**PA2177 – histidine kinase in Pseudomonas aeruginosa [Q9I1T8]**

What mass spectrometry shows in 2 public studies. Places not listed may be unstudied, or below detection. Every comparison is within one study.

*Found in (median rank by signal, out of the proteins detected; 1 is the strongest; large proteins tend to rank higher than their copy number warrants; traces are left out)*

* cultured cells  rank 2400 of 4100 (1 study)

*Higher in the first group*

* Pseudomonas aeruginosa cultured in LB medium to early stationary phase | oxaborole-resistant mutant 5 vs wild type | 2.9-fold (n=4)
* Pseudomonas aeruginosa cultured in LB medium to early stationary phase | oxaborole-resistant mutant 7 vs wild type | 2.5-fold (n=4)
* Pseudomonas aeruginosa cultured in LB medium to early stationary phase | oxaborole-resistant mutant 10 vs wild type | 2.8-fold (n=4)
* Pseudomonas aeruginosa cultured in LB medium to early stationary phase | oxaborole-resistant mutant 11 vs wild type | 3.2-fold (n=4)